Bacillus subtilis yvcD TPR repeat-containing protein YvcD [O06968]

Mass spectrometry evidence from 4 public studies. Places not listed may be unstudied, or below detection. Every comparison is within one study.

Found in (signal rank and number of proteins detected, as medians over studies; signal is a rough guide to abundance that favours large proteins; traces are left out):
- cultured cells — #940 of 1700 (3 studies, 920 to 1100)

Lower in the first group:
- 3% ethanol (60 min) vs untreated, in Bacillus subtilis PY79 wild-type cells: 2.4x (n=3)
- 15 min at 54 °C vs before heat shock, wild type, in Bacillus subtilis cultures grown in LB medium at 37 °C: 2.7x (n=3)
- 60 min at 54 °C vs before heat shock, ymcA deletion, in Bacillus subtilis cultures grown in LB medium at 37 °C: 2.7x (n=3)
- 20 h vs 8 h of biofilm growth, in pellicle biofilm of Bacillus subtilis NCIB 3610: 15x (n=3)
- 32 h vs 8 h of biofilm growth, in pellicle biofilm of Bacillus subtilis NCIB 3610: quantified only in 8 h (n=3)